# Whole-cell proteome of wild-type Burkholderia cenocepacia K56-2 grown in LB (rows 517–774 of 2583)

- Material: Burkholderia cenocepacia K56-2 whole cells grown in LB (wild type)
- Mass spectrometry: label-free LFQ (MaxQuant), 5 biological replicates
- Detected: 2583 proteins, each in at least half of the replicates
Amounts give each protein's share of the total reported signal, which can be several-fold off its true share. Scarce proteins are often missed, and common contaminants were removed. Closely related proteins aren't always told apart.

| rank | gene | protein id | name | amount (%) |
| --- | --- | --- | --- | --- |
| 517 | bamD | B4EAG5 | Outer membrane protein assembly factor BamD | 0.036 |
| 518 | BCAM2381 | B4EHZ8 | ABC transport system, exported protein | 0.036 |
| 519 | fpr | B4E8H9 | ferredoxin--NADP(+) reductase | 0.036 |
| 520 | BCAL2321 | B4EEQ9 | Glutathione S-transferase | 0.036 |
| 521 | argH | B4E8D2 | Argininosuccinate lyase | 0.036 |
| 522 | BCAM2547a | B4EJA1 | Glyoxalase/bleomycin resistance protein/dioxygenase superfamily protein | 0.035 |
| 523 | BCAL2700 | B4E8X3 | Oxidoreductase | 0.035 |
| 524 | purT | B4E6E1 | Formate-dependent phosphoribosylglycinamide formyltransferase | 0.035 |
| 525 | BCAL2322 | B4EER0 | Enoyl-CoA hydratase | 0.035 |
| 526 | coaD | B4EAQ8 | Phosphopantetheine adenylyltransferase | 0.035 |
| 527 | BCAM1441 | B4EIZ6 | Omega-amino-acid-pyruvate aminotransferase | 0.035 |
| 528 | cydA | B4EAP8 | Cytochrome d ubiquinol oxidase subunit I | 0.035 |
| 529 | BCAL0003 | B4E559 | MarR family regulatory protein | 0.035 |
| 530 | fabZ | B4ECM0 | 3-hydroxyacyl-[acyl-carrier-protein] dehydratase FabZ | 0.035 |
| 531 | paaK | B4E7B5 | Phenylacetate-coenzyme A ligase | 0.035 |
| 532 | BCAL1033 | B4ECJ5 | Exported protein | 0.034 |
| 533 | BCAL2340 | B4E5L8 | NADH dehydrogenase I chain E | 0.034 |
| 534 | minE | B4EBQ9 | Cell division topological specificity factor | 0.034 |
| 535 | BCAL3425 | B4E5V5 | Sugar kinase | 0.034 |
| 536 | hmgA | B4ECX5 | Homogentisate 1,2-dioxygenase | 0.034 |
| 537 | EPZ85138.1 | EPZ85138.1 |  | 0.034 |
| 538 | fadD | B4E6K4 | Long-chain-fatty-acid--CoA ligase | 0.034 |
| 539 | ilvG | B4EF21 | Acetolactate synthase, large subunit | 0.034 |
| 540 | BCAL3332 | B4EE53 | Xaa-Pro aminopeptidase | 0.034 |
| 541 | cysM | B4EB32 | Cysteine synthase | 0.034 |
| 542 | BCAM0505 | B4EK07 | Membrane-attached protein | 0.034 |
| 543 | pyrC | B4EEU0 | Dihydroorotase | 0.034 |
| 544 | BCAM2470 | B4EIN6 | FAD-binding oxidoreductase | 0.034 |
| 545 | BCAL1936 | B4EB22 | thioredoxin-dependent peroxiredoxin | 0.034 |
| 546 | rpoZ | B4EBP5 | DNA-directed RNA polymerase subunit omega | 0.034 |
| 547 | nuoI | B4E5L4 | NADH-quinone oxidoreductase subunit I | 0.033 |
| 548 | fliC | B4EDI8 | Flagellin | 0.033 |
| 549 | BCAS0763 | B4EPF1 | Dienelactone hydrolase family protein | 0.033 |
| 550 | BCAL0351 | B4E6S3 | Type VI secretion system protein TssM | 0.033 |
| 551 | obg | B4E5X0 | GTPase Obg | 0.033 |
| 552 | udg | B4EB36 | UDP-glucose 6-dehydrogenase | 0.033 |
| 553 | BceJ2315_27070 | B4E9G8 | Nucleotide-binding protein BceJ2315_27070 | 0.033 |
| 554 | BCAL0008 | B4E564 | Two-component regulatory system, response regulator protein | 0.033 |
| 555 | BCAL1368 | B4E688 | Porin | 0.033 |
| 556 | BCAL2326 | B4EER4 | Acyl-CoA dehydrogenase family protein | 0.033 |
| 557 | lpxA | B4ECL9 | Acyl-[acyl-carrier-protein]--UDP-N-acetylglucosamine O-acyltransferase | 0.033 |
| 558 | ltaE | B4EKF6 | Low-specificity L-threonine aldolase | 0.033 |
| 559 | ilvD | B4EHE1 | Dihydroxy-acid dehydratase | 0.033 |
| 560 | otsB | B4ECJ7 | Trehalose 6-phosphate phosphatase | 0.032 |
| 561 | BCAL0884 | B4EBD5 | 3-methylmercaptopropionyl-CoA dehydrogenase | 0.032 |
| 562 | ppc | B4E8C5 | Phosphoenolpyruvate carboxylase | 0.032 |
| 563 | BCAL2628 | B4E8C2 | Porphyrin biosynthesis related protein | 0.032 |
| 564 | glmM | B4E5F6 | Phosphoglucosamine mutase | 0.032 |
| 565 | glk | B4EBS8 | Glucokinase | 0.032 |
| 566 | tpiA | B4E5M4 | Triosephosphate isomerase | 0.032 |
| 567 | hom | B4EB12 | Homoserine dehydrogenase | 0.032 |
| 568 | BCAL0874 | B4EBC5 | Membrane protein | 0.032 |
| 569 | iscS | B4EDS7 | Cysteine desulfurase IscS | 0.032 |
| 570 | vioA | B4ECE9 | Nucleotide sugar aminotransferase | 0.032 |
| 571 | BCAL1977 | B4EBK4 | Thiolase | 0.032 |
| 572 | hisD | B4E635 | Histidinol dehydrogenase | 0.031 |
| 573 | BCAL0327 | B4E650 | GTP cyclohydrolase 1 type 2 homolog | 0.031 |
| 574 | gcvT | B4EF28 | Aminomethyltransferase | 0.031 |
| 575 | BCAL1504 | B4E7K8 | Pseudouridine synthase | 0.031 |
| 576 | BCAL0706 | B4E9Q6 | UPF0250 protein BCAL0706 | 0.031 |
| 577 | BCAL0334 | B4E6Q6 | Periplasmic solute-binding protein | 0.031 |
| 578 | secD | B4EE27 | Protein translocase subunit SecD | 0.031 |
| 579 | BCAL0038 | B4EEZ1 | Long-chain-fatty-acid--CoA ligase | 0.031 |
| 580 | phnW | B4EHC3 | 2-aminoethylphosphonate--pyruvate transaminase | 0.031 |
| 581 | BCAM2568 | B4EJR7 | Beta-ketoadipyl-CoA thiolase | 0.031 |
| 582 | rhlE2 | B4E6D8 | DEAD-box ATP-dependent RNA helicase RhpA | 0.031 |
| 583 | BCAL1868 | B4EAG7 | DUF465 domain-containing protein | 0.03 |
| 584 | adc | B4EG09 | Acetoacetate decarboxylase | 0.03 |
| 585 | BCAS0124 | B4EPP1 | Putrescine-binding periplasmic protein | 0.03 |
| 586 | BCAL2821 | B4EA05 | Efflux pump membrane transporter | 0.03 |
| 587 | BCAM0907 | B4EN25 | Sulfurtransferase | 0.03 |
| 588 | pyrF | B4E5T0 | Orotidine 5'-phosphate decarboxylase | 0.03 |
| 589 | BceJ2315_30870 | B4ECT3 | UPF0301 protein BceJ2315_30870 | 0.03 |
| 590 | pncB | B4EAK6 | Nicotinate phosphoribosyltransferase | 0.03 |
| 591 | glmS | B4E934 | Glutamine--fructose-6-phosphate aminotransferase [isomerizing] | 0.03 |
| 592 | metH1 | B4E9N1 | Methionine synthase | 0.03 |
| 593 | dapB | B4EEW4 | 4-hydroxy-tetrahydrodipicolinate reductase | 0.03 |
| 594 | wbxD | B4ECE5 | Glycosyltransferase | 0.03 |
| 595 | BCAL0304 | B4E627 | VacJ-like lipoprotein | 0.03 |
| 596 | BCAL2780 | B4E9H9 | Thioredoxin | 0.03 |
| 597 | EPZ85515.1 | EPZ85515.1 |  | 0.029 |
| 598 | BCAL2317 | B4EEQ5 | Family M14 unassigned peptidase | 0.029 |
| 599 | BCAM2827 | B4EM05 | Exported protein | 0.029 |
| 600 | panB | B4EDI3 | 3-methyl-2-oxobutanoate hydroxymethyltransferase | 0.029 |
| 601 | arnB | B4EB17 | UDP-4-amino-4-deoxy-l-arabinose--oxoglutarate aminotransferas | 0.029 |
| 602 | BCAL0194 | B4EEC0 | Oxidoreductase | 0.029 |
| 603 | BCAM1999 | B4EN43 | Short chain dehydrogenase | 0.029 |
| 604 | glnB2 | B4E8B0 | Nitrogen regulatory protein P-II 2 | 0.029 |
| 605 | BCAS0140 | B4EPQ7 | Exported protein | 0.029 |
| 606 | pyrX | B4ECS9 | Dihydroorotase-like protein | 0.029 |
| 607 | BCAL0163 | B4EE88 | Phospholipid-binding lipoprotein | 0.029 |
| 608 | BCAL3013 | B4EBP7 | YicC family protein | 0.028 |
| 609 | BCAS0214 | B4EPY0 | Uncharacterized protein | 0.028 |
| 610 | paaH | B4EL90 | 3-hydroxybutyryl-CoA dehydrogenase | 0.028 |
| 611 | wbxY | B4ECD2 | 3-deoxy-D-manno-oct-2-ulosonic acid (Kdo) hydroxylase | 0.028 |
| 612 | BceJ2315_00010 | B4E558 | Putative glutamate--cysteine ligase 2 | 0.028 |
| 613 | aroG | B4EE04 | Phospho-2-dehydro-3-deoxyheptonate aldolase | 0.028 |
| 614 | BCAM2680 | B4EKU9 | Membrane protein | 0.028 |
| 615 | BCAM1245 | B4EHC5 | phosphoenolpyruvate mutase | 0.028 |
| 616 | hfq | B4E834 | RNA-binding protein Hfq | 0.028 |
| 617 | BCAL0080 | B4EF33 | Cytochrome | 0.028 |
| 618 | qor | B4E5R2 | Quinone oxidoreductase | 0.028 |
| 619 | manC | B4EDG4 | mannose-1-phosphate guanylyltransferase | 0.028 |
| 620 | BCAL0886 | B4EBD7 | acetyl-CoA C-acyltransferase | 0.028 |
| 621 | BCAS0226 | B4EPZ2 | Hydrolase | 0.028 |
| 622 | pheC | B4EEZ2 | Periplasmic cyclohexadienyl dehydratase | 0.028 |
| 623 | BCAL2986 | B4EB86 | Amidotransferase | 0.028 |
| 624 | BCAS0203 | B4EPW9 | ABC transporter protein | 0.028 |
| 625 | puuC | B4E926 | Gamma-glutamyl-gamma-aminobutyraldehyde dehydrogenase | 0.027 |
| 626 | gcvH | B4EF27 | Glycine cleavage system H protein | 0.027 |
| 627 | ligA | B4ECN6 | DNA ligase | 0.027 |
| 628 | trpS | B4ED91 | Tryptophan--tRNA ligase | 0.027 |
| 629 | BCAL0686 | B4E9N6 | Fumarylacetoacetate (FAA) hydrolase family protein | 0.027 |
| 630 | pdxJ1 | B4EA45 | Pyridoxine 5'-phosphate synthase | 0.027 |
| 631 | rpiA | B4E852 | Ribose-5-phosphate isomerase A | 0.027 |
| 632 | BCAL1060 | B4ECZ6 | Arginine N-succinyltransferase, alpha chain | 0.027 |
| 633 | gshA | B4E7E7 | Glutamate--cysteine ligase | 0.027 |
| 634 | infA | B4E5E1 | Translation initiation factor IF-1 | 0.027 |
| 635 | arcB | B4E9G6 | Ornithine carbamoyltransferase | 0.027 |
| 636 | dxr | B4ECM5 | 1-deoxy-D-xylulose 5-phosphate reductoisomerase | 0.027 |
| 637 | mutS | B4ED83 | DNA mismatch repair protein MutS | 0.027 |
| 638 | parC | B4E6I0 | DNA topoisomerase 4 subunit A | 0.027 |
| 639 | BCAL2606 | B4E7U5 | Two-component regulatory system, response regulator protein | 0.027 |
| 640 | BCAM0049 | B4EG35 | CRP family regulatory protein | 0.027 |
| 641 | BCAM0186 | B4EH87 | Lectin | 0.026 |
| 642 | ubiK | B4EA54 | Ubiquinone biosynthesis accessory factor UbiK | 0.026 |
| 643 | BCAL1798 | B4E9X9 | Exported protein | 0.026 |
| 644 | proA | B4EEV8 | Gamma-glutamyl phosphate reductase | 0.026 |
| 645 | fabH1 | B4EAI6 | Beta-ketoacyl-[acyl-carrier-protein] synthase III | 0.026 |
| 646 | BCAL2347 | B4E5M5 | Oxidoreductase | 0.026 |
| 647 | BCAL3228 | B4EDE5 | Uncharacterized protein | 0.026 |
| 648 | BCAL1258 | B4EEJ5 | Exported transglycosylase protein | 0.026 |
| 649 | trpE | B4E7B0 | Anthranilate synthase component 1 | 0.026 |
| 650 | hemC | B4E8C4 | Porphobilinogen deaminase | 0.026 |
| 651 | BCAL1443 | B4E709 | Two-component regulatory system, response regulator protein | 0.026 |
| 652 | BCAM2556 | B4EJQ5 | Purine nucleoside permease | 0.026 |
| 653 | otsA | B4EK36 | Trehalose-6-phosphate synthase | 0.025 |
| 654 | poxB | B4EJA8 | Pyruvate dehydrogenase [ubiquinone] | 0.025 |
| 655 | BCAL0680 | B4E9N0 | DUF1840 domain-containing protein | 0.025 |
| 656 | BCAS0610 | B4EP04 | 3-methylmercaptopropionyl-CoA dehydrogenase | 0.025 |
| 657 | folD | B4EDU1 | Bifunctional protein FolD | 0.025 |
| 658 | BCAL2204 | B4EDT3 | IclR family regulatory protein | 0.025 |
| 659 | glpK | B4EBV5 | Glycerol kinase | 0.025 |
| 660 | nadE | B4EIP2 | NH(3)-dependent NAD(+) synthetase | 0.025 |
| 661 | BCAL2082 | B4ECM2 | Chaperone protein Skp | 0.025 |
| 662 | BCAM0004 | B4EFY9 | Partitioning protein ParB | 0.025 |
| 663 | BCAM0142 | B4EH42 | Acyl-CoA dehydrogenase family protein | 0.025 |
| 664 | BCAL1444 | B4E710 | Exported protein | 0.025 |
| 665 | BCAM0633 | B4EL54 | Crocagin biosynthetic protein CgnE/B domain-containing protein | 0.025 |
| 666 | BCAL1061 | B4ECZ7 | Arginine N-succinyltransferase, beta chain | 0.024 |
| 667 | eco | B4E732 | Ecotin | 0.024 |
| 668 | BCAM0294 | B4EIA6 | Universal stress protein | 0.024 |
| 669 | dnaJ | B4EDZ1 | Chaperone protein DnaJ | 0.024 |
| 670 | BCAL1265 | B4E5F2 | CRM domain-containing protein | 0.024 |
| 671 | BceJ2315_63650 | B4EPK7 | NAD(P)H dehydrogenase (quinone) | 0.024 |
| 672 | ubiE | B4EBC4 | Ubiquinone/menaquinone biosynthesis C-methyltransferase UbiE | 0.024 |
| 673 | BCAM1430 | B4EIY5 | Metallo-beta-lactamase superfamily protein | 0.024 |
| 674 | BCAL1940 | B4EB26 | Phosphate transport regulator | 0.024 |
| 675 | BCAL2941 | B4EB31 | Exported transglycosylase | 0.024 |
| 676 | dppD | B4E8J0 | Dipeptide ABC transporter ATP-binding protein | 0.024 |
| 677 | BCAL2162 | B4ED85 | peptidylprolyl isomerase | 0.024 |
| 678 | BCAL2666 | B4E8F9 | ATPase | 0.024 |
| 679 | EPZ91726.1 | EPZ91726.1 |  | 0.024 |
| 680 | accA | B4ED71 | Acetyl-coenzyme A carboxylase carboxyl transferase subunit alpha | 0.024 |
| 681 | BCAL1469 | B4E7H4 | Short chain dehydrogenase | 0.024 |
| 682 | catC | B4EMK5 | Muconolactone Delta-isomerase | 0.024 |
| 683 | rnr | B4E849 | Ribonuclease R | 0.024 |
| 684 | ffh | B4E5W3 | Signal recognition particle protein | 0.024 |
| 685 | nagZ1 | B4EA43 | Beta-hexosaminidase | 0.024 |
| 686 | dut | B4E900 | Deoxyuridine 5'-triphosphate nucleotidohydrolase | 0.023 |
| 687 | der | B4EAW5 | GTPase Der | 0.023 |
| 688 | BCAM2509 | B4EJ62 | FucU/RbsD family transport protein | 0.023 |
| 689 | EPZ90967.1 | EPZ90967.1 |  | 0.023 |
| 690 | nuoB | B4E5M1 | NADH-quinone oxidoreductase subunit B | 0.023 |
| 691 | phbB | B4EIA8 | Acetoacetyl-CoA reductase | 0.023 |
| 692 | BCAM0817 | B4EML9 | Acetolactate synthase | 0.023 |
| 693 | prfB | B4EDB1 | Peptide chain release factor 2 | 0.023 |
| 694 | rimO | B4EAF5 | Ribosomal protein uS12 methylthiotransferase RimO | 0.023 |
| 695 | tar | B4EE56 | Methyl-accepting chemotaxis protein | 0.023 |
| 696 | purU | B4EAT4 | Formyltetrahydrofolate deformylase | 0.023 |
| 697 | purD | B4E5R7 | Phosphoribosylamine--glycine ligase | 0.023 |
| 698 | metH2 | B4E9N2 | Methionine synthase | 0.023 |
| 699 | nusB | B4EBT9 | Transcription antitermination protein NusB | 0.023 |
| 700 | aroA | B4EB42 | 3-phosphoshikimate 1-carboxyvinyltransferase | 0.022 |
| 701 | hscA | B4EDS3 | Chaperone protein HscA homolog | 0.022 |
| 702 | orbI | B4E994 | Ornibactin biosynthesis non-ribosomal peptide synthase | 0.022 |
| 703 | rpsQ | B4E5C9 | Small ribosomal subunit protein uS17 | 0.022 |
| 704 | BCAL2828 | B4EA12 | Exported protein | 0.022 |
| 705 | BCAL0511 | B4E802 | Deoxygenases | 0.022 |
| 706 | dadA | B4EAP1 | D-amino acid dehydrogenase | 0.022 |
| 707 | BCAS0773 | B4EPG1 | Exported protein | 0.022 |
| 708 | rpe | B4E7B2 | Ribulose-phosphate 3-epimerase | 0.022 |
| 709 | BCAM1919 | B4EMI2 | Hypothetical phage protein | 0.022 |
| 710 | BCAL0020 | B4E577 | Branched-chain amino acid ABC transporter periplasmic substrate binding protein | 0.022 |
| 711 | BCAL0736 | B4EA61 | Phosphoenolpyruvate-protein phosphotransferase | 0.022 |
| 712 | fdhA | B4EHI2 | Glutathione-independent formaldehyde dehydrogenase | 0.022 |
| 713 | murF | B4E6J6 | UDP-N-acetylmuramoyl-tripeptide--D-alanyl-D-alanine ligase | 0.022 |
| 714 | BCAM1246 | B4EHC6 | Nucleotidyltransferase | 0.021 |
| 715 | BCAL1872 | B4EAH1 | Nucleotide phosphoribosyltransferase | 0.021 |
| 716 | BCAM0291 | B4EIA3 | Universal stress protein | 0.021 |
| 717 | gspG | B4E797 | Type II secretion system core protein G | 0.021 |
| 718 | leuC1 | B4EFJ1 | 3-isopropylmalate dehydratase large subunit | 0.021 |
| 719 | cobW | B4E9A8 | Cobalamin biosynthesis-related protein | 0.021 |
| 720 | BCAM1735 | B4ELB3 | Oxidoreductase | 0.021 |
| 721 | aceA | B4ECQ9 | Isocitrate lyase | 0.021 |
| 722 | BCAL3451 | B4E5Y1 | AAA+ ATPase domain-containing protein | 0.021 |
| 723 | dadX | B4ECQ0 | Alanine racemase | 0.021 |
| 724 | amn | B4EN19 | AMP nucleosidase | 0.021 |
| 725 | BCAL0472 | B4E7W4 | Two-component regulatory system, response regulator protein | 0.021 |
| 726 | BCAS0225 | B4EPZ1 | LysR family regulatory protein | 0.021 |
| 727 | serC | B4EB45 | Phosphoserine aminotransferase | 0.021 |
| 728 | pcnB | B4EDI0 | Poly(A) polymerase I | 0.021 |
| 729 | BCAM1519 | B4EJK9 | UDP-N-acetylglucosamine 1-carboxyvinyltransferase | 0.021 |
| 730 | pyrR | B4ECT1 | Bifunctional regulator/uracil phosphoribosyltransferase | 0.021 |
| 731 | pBCA002 | B4EQN6 | Partitioning protein | 0.021 |
| 732 | BCAL3287 | B4EE09 | D-lactate dehydrogenase (cytochrome) | 0.02 |
| 733 | hisZ | B4EAH3 | ATP phosphoribosyltransferase regulatory subunit | 0.02 |
| 734 | BCAM0910 | B4EN28 | Geranyltranstransferase | 0.02 |
| 735 | BCAM2168 | B4EFW5 | Amylo-alpha-1,6-glucosidase | 0.02 |
| 736 | BCAL2327 | B4EER5 | Acyl-CoA dehydrogenase family protein | 0.02 |
| 737 | BCAL2097 | B4ECN7 | Cell division protein ZipA | 0.02 |
| 738 | BCAL1617 | B4E8P0 | Hydratase | 0.02 |
| 739 | BCAL2353 | B4E5N1 | Sulfate transporter | 0.02 |
| 740 | rph | B4EBP8 | Ribonuclease PH | 0.02 |
| 741 | ribB | B4EBT7 | 3,4-dihydroxy-2-butanone 4-phosphate synthase | 0.02 |
| 742 | BCAM0903 | B4EN21 | Cytokinin riboside 5'-monophosphate phosphoribohydrolase | 0.02 |
| 743 | BCAS0051 | B4EPG8 | Glycerol utilisation-related protein | 0.02 |
| 744 | BCAM1857 | B4EMB9 | Urea amidohydrolase | 0.02 |
| 745 | BCAL2984 | B4EB84 | Cysteine peptidase, family C26 | 0.02 |
| 746 | BceJ2315_20370 | B4EC82 | Putative phosphoenolpyruvate synthase regulatory protein | 0.02 |
| 747 | BCAL2238 | B4EDW7 | Glutamine synthetase | 0.02 |
| 748 | BCAM2191 | B4EGC3 | 3-hydroxyisobutyryl-CoA hydrolase | 0.02 |
| 749 | BCAS0002 | B4EQD0 | Chromosome partitioning protein | 0.02 |
| 750 | BCAL3315 | B4EE36 | Mammalian cell entry related membrane protein | 0.02 |
| 751 | BCAL3263 | B4EDH9 | Phosphoserine phosphatase | 0.019 |
| 752 | BCAM2644 | B4EKC9 | Glutathione S-transferase | 0.019 |
| 753 | BCAL1971 | B4EBJ9 | Stress-response A/B barrel domain-containing protein | 0.019 |
| 754 | ldcA | B4EC51 | Muramoyltetrapeptide carboxypeptidase | 0.019 |
| 755 | BCAL2430 | B4E6F6 | ATPases | 0.019 |
| 756 | BCAS0137 | B4EPQ4 | Aminotransferase | 0.019 |
| 757 | BCAL3319 | B4EE40 | Activator of Hsp90 ATPase homologue 1/2-like C-terminal domain-containing protein | 0.019 |
| 758 | BCAL0322 | B4E645 | HIT domain-containing protein | 0.019 |
| 759 | BCAL1733 | B4E9D2 | Glutathione S-transferase | 0.019 |
| 760 | leuD1 | B4EFJ3 | 3-isopropylmalate dehydratase small subunit | 0.019 |
| 761 | BCAL1478 | B4E7I3 | Hydrolase | 0.019 |
| 762 | BCAL2026 | B4EC33 | Glyoxylate-realted oxidoreductase | 0.019 |
| 763 | mpl | B4E5U6 | UDP-N-acetylmuramate--L-alanyl-gamma-D-glutamyl-meso-2,6-diaminoheptandioate ligase | 0.019 |
| 764 | BCAL3405 | B4E5T5 | L-arabinose-binding periplasmic protein | 0.019 |
| 765 | pdxH | B4E9I1 | Pyridoxine/pyridoxamine 5'-phosphate oxidase | 0.019 |
| 766 | BCAL3371 | B4EEV9 | DNA polymerase III subunit delta | 0.019 |
| 767 | BCAL1250 | B4EEI7 | Glutathione S-transferase | 0.019 |
| 768 | BCAL1850 | B4EAE9 | Zinc-type alcohol dehydrogenase-like protein | 0.018 |
| 769 | BCAM1591 | B4EK54 | Pyridoxal-phosphate dependent enzyme | 0.018 |
| 770 | glmU | B4E935 | Bifunctional protein GlmU | 0.018 |
| 771 | BCAL2123 | B4ECR4 | Gamma-glutamylcyclotransferase AIG2-like domain-containing protein | 0.018 |
| 772 | BCAL3318 | B4EE39 | RNA-methylase protein | 0.018 |
| 773 | dsbD | B4E5E9 | Thiol:disulfide interchange protein DsbD | 0.018 |
| 774 | BCAL3330 | B4EE51 | Glutamate synthase | 0.018 |